## LMXM_05_0350 (Trypanothione reductase), Leishmania mexicana

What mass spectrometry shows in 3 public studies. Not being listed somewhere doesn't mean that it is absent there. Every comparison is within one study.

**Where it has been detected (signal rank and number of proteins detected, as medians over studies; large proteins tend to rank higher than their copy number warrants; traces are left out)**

cultured cells: no. 170 of 500 (1 study)

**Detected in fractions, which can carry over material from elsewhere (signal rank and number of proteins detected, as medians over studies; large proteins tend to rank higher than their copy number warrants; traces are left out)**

metacyclic promastigotes, flagella (Leishmania amazonensis with Leishmania mexicana with Leishmania infantum): no. 1300 of 9100 (1 study)

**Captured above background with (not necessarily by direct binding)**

live Leishmania mexicana promastigotes, streptavidin pull-down after click-chemistry labelling | probe 2 pull-down vs DMSO no-probe control | 2.1× (n=2)